Srsf1 (Serine/arginine-rich splicing factor 1) in Cricetulus griseus

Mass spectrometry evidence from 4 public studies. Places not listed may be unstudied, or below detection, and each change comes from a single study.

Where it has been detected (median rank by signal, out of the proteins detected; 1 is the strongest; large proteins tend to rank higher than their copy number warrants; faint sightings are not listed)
* CHO-K1GS cells  #240 of 4700 (1 study)
* CHO-K1 cells  #440 of 4400 (3 studies, 220 to 620)

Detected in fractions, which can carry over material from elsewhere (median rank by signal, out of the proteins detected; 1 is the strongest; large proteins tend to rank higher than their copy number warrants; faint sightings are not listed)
* CHO cells, subcellular fractions pooled  #360 of 4600 (1 study)

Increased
* stationary phase (168 h) vs exponential growth phase (96 h) [non-antibody-producing CHO-K1GS cells grown in shake-flask culture]: 1.5x (n=4)